## Plasma lipid changes after six months of a low-carbohydrate (South Beach) weight-loss diet in breast cancer survivors

Obese postmenopausal breast cancer survivors followed the low-carbohydrate South Beach diet for six months and lost over 15% of their initial body weight. Plasma lipid species at six months were compared with those at enrolment by reversed-phase LC-MS in positive mode.

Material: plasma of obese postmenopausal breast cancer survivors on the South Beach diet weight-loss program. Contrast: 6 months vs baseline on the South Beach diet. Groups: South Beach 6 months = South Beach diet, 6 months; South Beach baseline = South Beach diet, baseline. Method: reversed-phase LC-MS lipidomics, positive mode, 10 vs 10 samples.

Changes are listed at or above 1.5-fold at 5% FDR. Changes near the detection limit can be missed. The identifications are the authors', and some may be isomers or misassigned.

Of 545 compounds compared, 1 was higher and none lower in “South Beach 6 months” than in “South Beach baseline”.

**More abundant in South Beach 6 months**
Name	Factor
TG 57:4	2.4-fold

The odd-chain triacylglycerol TG 57:4 passes the threshold, rising about 2.4-fold. Odd-chain fatty acids in human plasma come largely from diet, particularly dairy fat.